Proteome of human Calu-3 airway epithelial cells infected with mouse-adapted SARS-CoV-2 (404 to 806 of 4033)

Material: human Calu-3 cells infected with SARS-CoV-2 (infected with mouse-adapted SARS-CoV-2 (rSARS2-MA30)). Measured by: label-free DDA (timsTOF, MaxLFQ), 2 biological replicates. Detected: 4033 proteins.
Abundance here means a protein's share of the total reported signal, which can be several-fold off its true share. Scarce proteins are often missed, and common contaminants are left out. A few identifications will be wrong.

404. HSPH1, Heat shock protein 105 kDa | 0.048%
405. SLC25A1, Tricarboxylate transport protein, mitochondrial | 0.048%
406. SRSF7, Serine/arginine-rich splicing factor 7 | 0.048%
407. MTHFD1, C-1-tetrahydrofolate synthase, cytoplasmic | 0.048%
408. EIF6, Eukaryotic translation initiation factor 6 | 0.048%
409. RPL36, Large ribosomal subunit protein eL36 | 0.048%
410. PA2G4, Proliferation-associated protein 2G4 | 0.048%
411. TPD52L2, Tumor protein D54 | 0.048%
412. OLA1, Obg-like ATPase 1 | 0.048%
413. DSG2, Desmoglein-2 | 0.048%
414. ATP2A2, Sarcoplasmic/endoplasmic reticulum calcium ATPase 2 | 0.047%
415. OCIAD2, OCIA domain-containing protein 2 | 0.047%
416. RARS1, Arginine--tRNA ligase, cytoplasmic | 0.047%
417. CALB2, Calretinin | 0.047%
418. NSDHL, Sterol-4-alpha-carboxylate 3-dehydrogenase, decarboxylating | 0.047%
419. ARHGAP1, Rho GTPase-activating protein 1 | 0.047%
420. TECR, Very-long-chain enoyl-CoA reductase | 0.047%
421. GMDS, GDP-mannose 4,6 dehydratase | 0.047%
422. ATL3, Atlastin-3 | 0.047%
423. ANXA10, Annexin A10 | 0.047%
424. PSMD7, 26S proteasome non-ATPase regulatory subunit 7 | 0.047%
425. NUDT21, Cleavage and polyadenylation specificity factor subunit 5 | 0.047%
426. COMT, Catechol O-methyltransferase | 0.047%
427. LXN, Latexin | 0.047%
428. LGALS1, Galectin-1 | 0.047%
429. SLC2A1, Solute carrier family 2, facilitated glucose transporter member 1 | 0.047%
430. SERPINB1, Leukocyte elastase inhibitor | 0.047%
431. PICALM, Phosphatidylinositol-binding clathrin assembly protein | 0.047%
432. NAP1L1, Nucleosome assembly protein 1-like 1 | 0.046%
433. HM13, Signal peptide peptidase | 0.046%
434. RAB14, Ras-related protein Rab-14 | 0.046%
435. WARS1, Tryptophan--tRNA ligase, cytoplasmic | 0.046%
436. HMGCS1, Hydroxymethylglutaryl-CoA synthase, cytoplasmic | 0.046%
437. ACTR3, Actin-related protein 3 | 0.046%
438. TMED10, Transmembrane emp24 domain-containing protein 10 | 0.046%
439. ISG15, Ubiquitin-like protein ISG15 | 0.046%
440. HSD17B4, Peroxisomal multifunctional enzyme type 2 | 0.046%
441. EIF2S3, Eukaryotic translation initiation factor 2 subunit 3 | 0.045%
442. SYNCRIP, Heterogeneous nuclear ribonucleoprotein Q | 0.045%
443. AKR1C3, Aldo-keto reductase family 1 member C3 | 0.045%
444. SOAT1, Sterol O-acyltransferase 1 | 0.045%
445. MYOF, Myoferlin | 0.045%
446. MAP2K3, Dual specificity mitogen-activated protein kinase kinase 3 | 0.045%
447. ANXA11, Annexin A11 | 0.045%
448. USP14, Ubiquitin carboxyl-terminal hydrolase 14 | 0.045%
449. HNRNPH3, Heterogeneous nuclear ribonucleoprotein H3 | 0.045%
450. PAICS, Bifunctional phosphoribosylaminoimidazole carboxylase/phosphoribosylaminoimidazole succinocarboxamide synthetase | 0.045%
451. SUCLG1, Succinate--CoA ligase [ADP/GDP-forming] subunit alpha, mitochondrial | 0.045%
452. CTNND1, Catenin delta-1 | 0.044%
453. SMS, Spermine synthase | 0.044%
454. GSTM3, Glutathione S-transferase Mu 3 | 0.044%
455. DARS1, Aspartate--tRNA ligase, cytoplasmic | 0.044%
456. IPO7, Importin-7 | 0.044%
457. NIPSNAP1, Protein NipSnap homolog 1 | 0.044%
458. EIF4G1, Eukaryotic translation initiation factor 4 gamma 1 | 0.044%
459. AP1M2, AP-1 complex subunit mu-2 | 0.044%
460. FLNB, Filamin-B | 0.044%
461. COPG1, Coatomer subunit gamma-1 | 0.044%
462. COPA, Coatomer subunit alpha | 0.044%
463. SSR4, Translocon-associated protein subunit delta | 0.043%
464. ALDH2, Aldehyde dehydrogenase, mitochondrial | 0.043%
465. TOP2A, DNA topoisomerase 2-alpha | 0.043%
466. PHGDH, D-3-phosphoglycerate dehydrogenase | 0.043%
467. GFUS, GDP-L-fucose synthase | 0.043%
468. MT-CO1, Cytochrome c oxidase subunit 1 | 0.043%
469. TXNDC5, Thioredoxin domain-containing protein 5 | 0.043%
470. VASP, Vasodilator-stimulated phosphoprotein | 0.042%
471. UFM1, Ubiquitin-fold modifier 1 | 0.042%
472. RAP1B, Ras-related protein Rap-1b | 0.042%
473. AAR2, Protein AAR2 homolog | 0.042%
474. WDR1, WD repeat-containing protein 1 | 0.042%
475. MAP2K1, Dual specificity mitogen-activated protein kinase kinase 1 | 0.042%
476. ITGA6, Integrin alpha-6 | 0.042%
477. ARPC2, Actin-related protein 2/3 complex subunit 2 | 0.042%
478. GSS, Glutathione synthetase | 0.042%
479. NACA, Nascent polypeptide-associated complex subunit alpha, muscle-specific form | 0.042%
480. HIBADH, 3-hydroxyisobutyrate dehydrogenase, mitochondrial | 0.042%
481. RPL22, Large ribosomal subunit protein eL22 | 0.042%
482. PSMB5, Proteasome subunit beta type-5 | 0.042%
483. MARS1, Methionine--tRNA ligase, cytoplasmic | 0.041%
484. TXNRD1, Thioredoxin reductase 1, cytoplasmic | 0.041%
485. NAXE, NAD(P)H-hydrate epimerase | 0.041%
486. ARHGDIA, Rho GDP-dissociation inhibitor 1 | 0.041%
487. CDV3, Protein CDV3 homolog | 0.041%
488. CLDN3, Claudin-3 | 0.041%
489. ACTR2, Actin-related protein 2 | 0.041%
490. DDX3X, ATP-dependent RNA helicase DDX3X | 0.041%
491. GLRX3, Glutaredoxin-3 | 0.041%
492. GNB1, Guanine nucleotide-binding protein G(I)/G(S)/G(T) subunit beta-1 | 0.041%
493. RPS21, Small ribosomal subunit protein eS21 | 0.041%
494. CTNNA1, Catenin alpha-1 | 0.04%
495. PSMA2, Proteasome subunit alpha type-2 | 0.04%
496. TLN1, Talin-1 | 0.04%
497. PSMA7, Proteasome subunit alpha type-7 | 0.04%
498. ACSS2, Acetyl-coenzyme A synthetase, cytoplasmic | 0.04%
499. MBOAT7, Membrane-bound acylglycerophosphatidylinositol O-acyltransferase MBOAT7 | 0.04%
500. CYRIB, CYFIP-related Rac1 interactor B | 0.04%
501. ATP5MG, ATP synthase F(0) complex subunit g, mitochondrial | 0.04%
502. NAMPT, Nicotinamide phosphoribosyltransferase | 0.04%
503. SRSF1, Serine/arginine-rich splicing factor 1 | 0.04%
504. IPO9, Importin-9 | 0.04%
505. ALDH1A2, Retinal dehydrogenase 2 | 0.04%
506. FEN1, Flap endonuclease 1 | 0.04%
507. DLST, Dihydrolipoyllysine-residue succinyltransferase component of 2-oxoglutarate dehydrogenase complex, mitochondrial | 0.04%
508. TOMM40, Mitochondrial import receptor subunit TOM40 homolog | 0.04%
509. PCNA, Proliferating cell nuclear antigen | 0.04%
510. C8orf82, UPF0598 protein C8orf82 | 0.04%
511. PARK7, Parkinson disease protein 7 | 0.039%
512. EIF3B, Eukaryotic translation initiation factor 3 subunit B | 0.039%
513. LMAN1, Protein ERGIC-53 | 0.039%
514. BZW2, eIF5-mimic protein 1 | 0.039%
515. COTL1, Coactosin-like protein | 0.039%
516. FH, Fumarate hydratase, mitochondrial | 0.039%
517. ELAVL1, ELAV-like protein 1 | 0.039%
518. ACADVL, Very long-chain specific acyl-CoA dehydrogenase, mitochondrial | 0.039%
519. GCN1, Stalled ribosome sensor GCN1 | 0.039%
520. EIF3M, Eukaryotic translation initiation factor 3 subunit M | 0.039%
521. EIF4E, Eukaryotic translation initiation factor 4E | 0.039%
522. HNRNPA3, Heterogeneous nuclear ribonucleoprotein A3 | 0.039%
523. SSBP1, Single-stranded DNA-binding protein, mitochondrial | 0.039%
524. ARPC3, Actin-related protein 2/3 complex subunit 3 | 0.039%
525. GLO1, Lactoylglutathione lyase | 0.039%
526. PEPD, Xaa-Pro dipeptidase | 0.039%
527. MCTS1, Malignant T-cell-amplified sequence 1 | 0.038%
528. EIF3I, Eukaryotic translation initiation factor 3 subunit I | 0.038%
529. SOD2, Superoxide dismutase [Mn], mitochondrial | 0.038%
530. PAFAH1B3, Platelet-activating factor acetylhydrolase IB subunit alpha1 | 0.038%
531. SRSF2, Serine/arginine-rich splicing factor 2 | 0.038%
532. RAD23B, UV excision repair protein RAD23 homolog B | 0.038%
533. SFPQ, Splicing factor, proline- and glutamine-rich | 0.038%
534. ASL, Argininosuccinate lyase | 0.038%
535. ACAT1, Acetyl-CoA acetyltransferase, mitochondrial | 0.038%
536. NIBAN2, Protein Niban 2 | 0.038%
537. CAST, Calpastatin | 0.038%
538. SSB, Lupus La protein | 0.038%
539. MTCH2, Mitochondrial carrier homolog 2 | 0.038%
540. PLPBP, Pyridoxal phosphate homeostasis protein | 0.038%
541. UGDH, UDP-glucose 6-dehydrogenase | 0.038%
542. ELOC, Elongin-C | 0.038%
543. ATP5MJ, ATP synthase F(0) complex subunit j, mitochondrial | 0.038%
544. ACACA, Acetyl-CoA carboxylase 1 | 0.038%
545. CLDN1, Claudin-1 | 0.038%
546. PRKDC, DNA-dependent protein kinase catalytic subunit | 0.037%
547. HINT1, Adenosine 5'-monophosphoramidase HINT1 | 0.037%
548. PDHB, Pyruvate dehydrogenase E1 component subunit beta, mitochondrial | 0.037%
549. PSMB7, Proteasome subunit beta type-7 | 0.037%
550. TMED9, Transmembrane emp24 domain-containing protein 9 | 0.037%
551. SEPTIN9, Septin-9 | 0.037%
552. NAPRT, Nicotinate phosphoribosyltransferase | 0.037%
553. APEX1, DNA repair nuclease/redox regulator APEX1 | 0.037%
554. ILF3, Interleukin enhancer-binding factor 3 | 0.037%
555. HADHB, Trifunctional enzyme subunit beta, mitochondrial | 0.037%
556. DYNC1H1, Cytoplasmic dynein 1 heavy chain 1 | 0.037%
557. DDX17, Probable ATP-dependent RNA helicase DDX17 | 0.037%
558. PSMA3, Proteasome subunit alpha type-3 | 0.037%
559. MVP, Major vault protein | 0.036%
560. GNPNAT1, Glucosamine 6-phosphate N-acetyltransferase | 0.036%
561. IGF2BP3, Insulin-like growth factor 2 mRNA-binding protein 3 | 0.036%
562. PGM1, Phosphoglucomutase-1 | 0.036%
563. UGP2, UTP--glucose-1-phosphate uridylyltransferase | 0.036%
564. LSS, Lanosterol synthase | 0.036%
565. U2AF1, Splicing factor U2AF 35 kDa subunit | 0.036%
566. PRMT1, Protein arginine N-methyltransferase 1 | 0.036%
567. SSR1, Translocon-associated protein subunit alpha | 0.036%
568. RAB21, Ras-related protein Rab-21 | 0.036%
569. PPP5C, Serine/threonine-protein phosphatase 5 | 0.036%
570. M, Membrane protein from Severe acute respiratory syndrome coronavirus 2 | 0.036%
571. EIF2S1, Eukaryotic translation initiation factor 2 subunit 1 | 0.036%
572. PSMA6, Proteasome subunit alpha type-6 | 0.036%
573. GOT1, Aspartate aminotransferase, cytoplasmic | 0.035%
574. LIMA1, LIM domain and actin-binding protein 1 | 0.035%
575. BLVRA, Biliverdin reductase A | 0.035%
576. PAK2, Serine/threonine-protein kinase PAK 2 | 0.035%
577. NUDC, Nuclear migration protein nudC | 0.035%
578. CTNNA2, Catenin alpha-2 | 0.035%
579. TOP1, DNA topoisomerase 1 | 0.035%
580. CYC1, Cytochrome c1, heme protein, mitochondrial | 0.035%
581. PPP2CA, Serine/threonine-protein phosphatase 2A catalytic subunit alpha isoform | 0.035%
582. PSMD11, 26S proteasome non-ATPase regulatory subunit 11 | 0.035%
583. RAB13, Ras-related protein Rab-13 | 0.035%
584. STOML2, Stomatin-like protein 2, mitochondrial | 0.035%
585. PSMC1, 26S proteasome regulatory subunit 4 | 0.035%
586. HDGF, Hepatoma-derived growth factor | 0.035%
587. AIMP2, Aminoacyl tRNA synthase complex-interacting multifunctional protein 2 | 0.035%
588. MANF, Mesencephalic astrocyte-derived neurotrophic factor | 0.035%
589. MYO1C, Unconventional myosin-Ic | 0.035%
590. TRAM1, Translocating chain-associated membrane protein 1 | 0.035%
591. FAM3C, Protein FAM3C | 0.035%
592. APOL2, Apolipoprotein L2 | 0.035%
593. SNCA, Alpha-synuclein | 0.035%
594. MAPRE1, Microtubule-associated protein RP/EB family member 1 | 0.035%
595. OCIAD1, OCIA domain-containing protein 1 | 0.035%
596. RCC1, Regulator of chromosome condensation | 0.034%
597. PSME1, Proteasome activator complex subunit 1 | 0.034%
598. PSMC3, 26S proteasome regulatory subunit 6A | 0.034%
599. FKBP1A, Peptidyl-prolyl cis-trans isomerase FKBP1A | 0.034%
600. ACTBL2, Beta-actin-like protein 2 | 0.034%
601. SF3B1, Splicing factor 3B subunit 1 | 0.034%
602. VARS1, Valine--tRNA ligase | 0.034%
603. RPL13A, Large ribosomal subunit protein uL13 | 0.034%
604. PRPS2, Ribose-phosphate pyrophosphokinase 2 | 0.034%
605. NNMT, Nicotinamide N-methyltransferase | 0.034%
606. CYB5B, Cytochrome b5 type B | 0.034%
607. SERPINH1, Serpin H1 | 0.034%
608. RTCB, RNA-splicing ligase RtcB homolog | 0.033%
609. PSMA4, Proteasome subunit alpha type-4 | 0.033%
610. AHSA1, Activator of 90 kDa heat shock protein ATPase homolog 1 | 0.033%
611. PSMD14, 26S proteasome non-ATPase regulatory subunit 14 | 0.033%
612. PREP, Prolyl endopeptidase | 0.033%
613. PSMD3, 26S proteasome non-ATPase regulatory subunit 3 | 0.033%
614. CDH1, Cadherin-1 | 0.033%
615. SORD, Sorbitol dehydrogenase | 0.033%
616. SSRP1, FACT complex subunit SSRP1 | 0.033%
617. CAPG, Macrophage-capping protein | 0.033%
618. GIPC1, PDZ domain-containing protein GIPC1 | 0.033%
619. AP1B1, AP-1 complex subunit beta-1 | 0.033%
620. AK4, Adenylate kinase 4, mitochondrial | 0.033%
621. PACSIN2, Protein kinase C and casein kinase substrate in neurons protein 2 | 0.033%
622. HYOU1, Hypoxia up-regulated protein 1 | 0.033%
623. CTTN, Src substrate cortactin | 0.033%
624. GNPDA1, Glucosamine-6-phosphate deaminase 1 | 0.033%
625. SLC25A24, Mitochondrial adenyl nucleotide antiporter SLC25A24 | 0.033%
626. GNAS, Guanine nucleotide-binding protein G(s) subunit alpha isoforms XLas | 0.033%
627. ACO1, Cytoplasmic aconitate hydratase | 0.033%
628. RPLP2, Large ribosomal subunit protein P2 | 0.033%
629. TRAP1, Heat shock protein 75 kDa, mitochondrial | 0.033%
630. S100A13, Protein S100-A13 | 0.032%
631. COX6B1, Cytochrome c oxidase subunit 6B1 | 0.032%
632. OTUB1, Ubiquitin thioesterase OTUB1 | 0.032%
633. UGT1A6, UDP-glucuronosyltransferase 1A6 | 0.032%
634. CAPZA2, F-actin-capping protein subunit alpha-2 | 0.032%
635. IMMT, MICOS complex subunit MIC60 | 0.032%
636. TMPO, Lamina-associated polypeptide 2, isoform alpha | 0.032%
637. SAE1, SUMO-activating enzyme subunit 1 | 0.032%
638. NDUFS2, NADH dehydrogenase [ubiquinone] iron-sulfur protein 2, mitochondrial | 0.032%
639. CNN3, Calponin-3 | 0.032%
640. EIF3A, Eukaryotic translation initiation factor 3 subunit A | 0.032%
641. ADSL, Adenylosuccinate lyase | 0.032%
642. HNRNPUL2, Heterogeneous nuclear ribonucleoprotein U-like protein 2 | 0.032%
643. TMEM97, Sigma intracellular receptor 2 | 0.032%
644. RSL1D1, Ribosomal L1 domain-containing protein 1 | 0.032%
645. DAZAP1, DAZ-associated protein 1 | 0.032%
646. PDCD10, Programmed cell death protein 10 | 0.032%
647. PSMD6, 26S proteasome non-ATPase regulatory subunit 6 | 0.032%
648. PLSCR1, Phospholipid scramblase 1 | 0.032%
649. VAT1, Synaptic vesicle membrane protein VAT-1 homolog | 0.032%
650. LRPPRC, Leucine-rich PPR motif-containing protein, mitochondrial | 0.032%
651. NOP58, Nucleolar protein 58 | 0.031%
652. ABCD3, ATP-binding cassette sub-family D member 3 | 0.031%
653. FKBP3, Peptidyl-prolyl cis-trans isomerase FKBP3 | 0.031%
654. RPL23A, Large ribosomal subunit protein uL23 | 0.031%
655. MYH14, Myosin-14 | 0.031%
656. RBM3, RNA-binding protein 3 | 0.031%
657. IMPDH2, Inosine-5'-monophosphate dehydrogenase 2 | 0.031%
658. COPB2, Coatomer subunit beta' | 0.031%
659. SFXN1, Sideroflexin-1 | 0.031%
660. EIF4A2, Eukaryotic initiation factor 4A-II | 0.031%
661. PGRMC1, Membrane-associated progesterone receptor component 1 | 0.031%
662. MT-CO2, Cytochrome c oxidase subunit 2 | 0.031%
663. HEXB, Beta-hexosaminidase subunit beta | 0.031%
664. SCARB2, Lysosome membrane protein 2 | 0.031%
665. PFKL, ATP-dependent 6-phosphofructokinase, liver type | 0.031%
666. SEC61A1, Protein transport protein Sec61 subunit alpha isoform 1 | 0.031%
667. EIF3L, Eukaryotic translation initiation factor 3 subunit L | 0.031%
668. DYNLL1, Dynein light chain 1, cytoplasmic | 0.03%
669. UBE2I, SUMO-conjugating enzyme UBC9 | 0.03%
670. LCN2, Neutrophil gelatinase-associated lipocalin | 0.03%
671. KHDRBS1, KH domain-containing, RNA-binding, signal transduction-associated protein 1 | 0.03%
672. KDELR2, ER lumen protein-retaining receptor 2 | 0.03%
673. CLN6, Ceroid-lipofuscinosis neuronal protein 6 | 0.03%
674. HDLBP, Vigilin | 0.03%
675. TARS1, Threonine--tRNA ligase 1, cytoplasmic | 0.03%
676. NDRG1, Protein NDRG1 | 0.03%
677. PRPF19, Pre-mRNA-processing factor 19 | 0.03%
678. GPRC5A, Retinoic acid-induced protein 3 | 0.03%
679. LMNB1, Lamin-B1 | 0.03%
680. RPL34, Large ribosomal subunit protein eL34 | 0.03%
681. SQLE, Squalene monooxygenase | 0.03%
682. SAR1B, Small COPII coat GTPase SAR1B | 0.03%
683. TXNL1, Thioredoxin-like protein 1 | 0.03%
684. HNRNPUL1, Heterogeneous nuclear ribonucleoprotein U-like protein 1 | 0.03%
685. EPPK1, Epiplakin | 0.03%
686. CCDC47, PAT complex subunit CCDC47 | 0.03%
687. YARS1, Tyrosine--tRNA ligase, cytoplasmic | 0.03%
688. RPS14, Small ribosomal subunit protein uS11 | 0.03%
689. DEK, Protein DEK | 0.03%
690. TM9SF3, Transmembrane 9 superfamily member 3 | 0.03%
691. CTSB, Cathepsin B | 0.03%
692. PPA2, Inorganic pyrophosphatase 2, mitochondrial | 0.03%
693. TMED7, Transmembrane emp24 domain-containing protein 7 | 0.03%
694. DNM2, Dynamin-2 | 0.03%
695. PSMA5, Proteasome subunit alpha type-5 | 0.03%
696. ARPC1B, Actin-related protein 2/3 complex subunit 1B | 0.029%
697. GPD2, Glycerol-3-phosphate dehydrogenase, mitochondrial | 0.029%
698. CDK1, Cyclin-dependent kinase 1 | 0.029%
699. ERLIN2, Erlin-2 | 0.029%
700. VPS35, Vacuolar protein sorting-associated protein 35 | 0.029%
701. ECHS1, Enoyl-CoA hydratase, mitochondrial | 0.029%
702. DSP, Desmoplakin | 0.029%
703. GORASP2, Golgi reassembly-stacking protein 2 | 0.029%
704. SUPT16H, FACT complex subunit SPT16 | 0.029%
705. RANBP1, Ran-specific GTPase-activating protein | 0.029%
706. OSTC, Oligosaccharyltransferase complex subunit OSTC | 0.029%
707. BRI3BP, BRI3-binding protein | 0.029%
708. NAPA, Alpha-soluble NSF attachment protein | 0.029%
709. DKC1, H/ACA ribonucleoprotein complex subunit DKC1 | 0.029%
710. GSPT1, Eukaryotic peptide chain release factor GTP-binding subunit ERF3A | 0.029%
711. SURF4, Surfeit locus protein 4 | 0.029%
712. BZW1, eIF5-mimic protein 2 | 0.029%
713. SF3B2, Splicing factor 3B subunit 2 | 0.029%
714. EIF2A, Eukaryotic translation initiation factor 2A | 0.029%
715. AP2M1, AP-2 complex subunit mu | 0.029%
716. SH3BGRL, Adapter SH3BGRL | 0.029%
717. F11R, Junctional adhesion molecule A | 0.029%
718. UBE2K, Ubiquitin-conjugating enzyme E2 K | 0.029%
719. SCP2, Sterol carrier protein 2 | 0.029%
720. BTF3L4, Transcription factor BTF3 homolog 4 | 0.029%
721. ATP5PB, ATP synthase peripheral stalk subunit b, mitochondrial | 0.029%
722. UQCRC1, Cytochrome b-c1 complex subunit 1, mitochondrial | 0.029%
723. MSMO1, Methylsterol monooxygenase 1 | 0.029%
724. RDH11, Retinol dehydrogenase 11 | 0.029%
725. EPRS1, Bifunctional glutamate/proline--tRNA ligase | 0.029%
726. ESYT1, Extended synaptotagmin-1 | 0.029%
727. DDAH1, N(G),N(G)-dimethylarginine dimethylaminohydrolase 1 | 0.029%
728. RBBP7, Histone-binding protein RBBP7 | 0.029%
729. RTN3, Reticulon-3 | 0.029%
730. CNN2, Calponin-2 | 0.029%
731. AARS1, Alanine--tRNA ligase, cytoplasmic | 0.029%
732. INF2, Inverted formin-2 | 0.029%
733. THEM6, Protein THEM6 | 0.029%
734. BPNT1, 3'(2'),5'-bisphosphate nucleotidase 1 | 0.029%
735. OSBP, Oxysterol-binding protein 1 | 0.028%
736. ALDH7A1, Alpha-aminoadipic semialdehyde dehydrogenase | 0.028%
737. HSD17B11, Estradiol 17-beta-dehydrogenase 11 | 0.028%
738. BRIX1, Ribosome biogenesis protein BRX1 homolog | 0.028%
739. PPP2R2A, Serine/threonine-protein phosphatase 2A 55 kDa regulatory subunit B alpha isoform | 0.028%
740. TMEM167A, Protein kish-A | 0.028%
741. KDELR1, ER lumen protein-retaining receptor 1 | 0.028%
742. AIFM1, Apoptosis-inducing factor 1, mitochondrial | 0.028%
743. PSMC4, 26S proteasome regulatory subunit 6B | 0.028%
744. UBE2D3, Ubiquitin-conjugating enzyme E2 D3 | 0.028%
745. API5, Apoptosis inhibitor 5 | 0.028%
746. DECR1, 2,4-dienoyl-CoA reductase [(3E)-enoyl-CoA-producing], mitochondrial | 0.028%
747. MAT2A, S-adenosylmethionine synthase isoform type-2 | 0.028%
748. RBMX, RNA-binding motif protein, X chromosome | 0.028%
749. SF1, Splicing factor 1 | 0.028%
750. HK2, Hexokinase-2 | 0.028%
751. RAB1B, Ras-related protein Rab-1B | 0.028%
752. NMT1, Glycylpeptide N-tetradecanoyltransferase 1 | 0.028%
753. MOGS, Mannosyl-oligosaccharide glucosidase | 0.028%
754. RASA1, Ras GTPase-activating protein 1 | 0.028%
755. LCP1, Plastin-2 | 0.028%
756. EWSR1, RNA-binding protein EWS | 0.028%
757. AP2A2, AP-2 complex subunit alpha-2 | 0.028%
758. LSM2, U6 snRNA-associated Sm-like protein LSm2 | 0.028%
759. PSMC6, 26S proteasome regulatory subunit 10B | 0.028%
760. POFUT1, GDP-fucose protein O-fucosyltransferase 1 | 0.028%
761. ETFB, Electron transfer flavoprotein subunit beta | 0.028%
762. STT3A, Dolichyl-diphosphooligosaccharide--protein glycosyltransferase subunit STT3A | 0.027%
763. CD2AP, CD2-associated protein | 0.027%
764. PSMD13, 26S proteasome non-ATPase regulatory subunit 13 | 0.027%
765. ITGA2, Integrin alpha-2 | 0.027%
766. PSMD12, 26S proteasome non-ATPase regulatory subunit 12 | 0.027%
767. FUS, RNA-binding protein FUS | 0.027%
768. SNRPD1, Small nuclear ribonucleoprotein Sm D1 | 0.027%
769. NAP1L4, Nucleosome assembly protein 1-like 4 | 0.027%
770. PRKAB1, 5'-AMP-activated protein kinase subunit beta-1 | 0.027%
771. PRPF8, Pre-mRNA-processing-splicing factor 8 | 0.027%
772. FARSB, Phenylalanine--tRNA ligase beta subunit | 0.027%
773. EIF5, Eukaryotic translation initiation factor 5 | 0.027%
774. CPVL, Probable serine carboxypeptidase CPVL | 0.027%
775. CTPS1, CTP synthase 1 | 0.027%
776. EHD1, EH domain-containing protein 1 | 0.027%
777. SPCS2, Signal peptidase complex subunit 2 | 0.027%
778. FLII, Protein flightless-1 homolog | 0.027%
779. GLUD1, Glutamate dehydrogenase 1, mitochondrial | 0.027%
780. LGALS3BP, Galectin-3-binding protein | 0.027%
781. UGGT1, UDP-glucose:glycoprotein glucosyltransferase 1 | 0.027%
782. HADH, Hydroxyacyl-coenzyme A dehydrogenase, mitochondrial | 0.027%
783. BAG6, Large proline-rich protein BAG6 | 0.027%
784. CYB5A, Cytochrome b5 | 0.027%
785. NSF, Vesicle-fusing ATPase | 0.027%
786. PFDN2, Prefoldin subunit 2 | 0.027%
787. EIF3G, Eukaryotic translation initiation factor 3 subunit G | 0.026%
788. ZMPSTE24, CAAX prenyl protease 1 homolog | 0.026%
789. NDUFB9, NADH dehydrogenase [ubiquinone] 1 beta subcomplex subunit 9 | 0.026%
790. ARCN1, Coatomer subunit delta | 0.026%
791. PDLIM7, PDZ and LIM domain protein 7 | 0.026%
792. CCAR2, Cell cycle and apoptosis regulator protein 2 | 0.026%
793. EIF2S2, Eukaryotic translation initiation factor 2 subunit 2 | 0.026%
794. UBE2V1, Ubiquitin-conjugating enzyme E2 variant 1 | 0.026%
795. ACAA2, 3-ketoacyl-CoA thiolase, mitochondrial | 0.026%
796. RCN1, Reticulocalbin-1 | 0.026%
797. TK1, Thymidine kinase, cytosolic | 0.026%
798. DDX1, ATP-dependent RNA helicase DDX1 | 0.026%
799. NHERF1, Na(+)/H(+) exchange regulatory cofactor NHE-RF1 | 0.026%
800. SH3BGRL3, SH3 domain-binding glutamic acid-rich-like protein 3 | 0.026%
801. TMEM263, Transmembrane protein 263 | 0.026%
802. STRAP, Serine-threonine kinase receptor-associated protein | 0.026%
803. PAFAH1B2, Platelet-activating factor acetylhydrolase IB subunit alpha2 | 0.026%
804. GYG1, Glycogenin-1 | 0.026%
805. H1-10, Histone H1.10 | 0.026%
806. RNPEP, Aminopeptidase B | 0.026%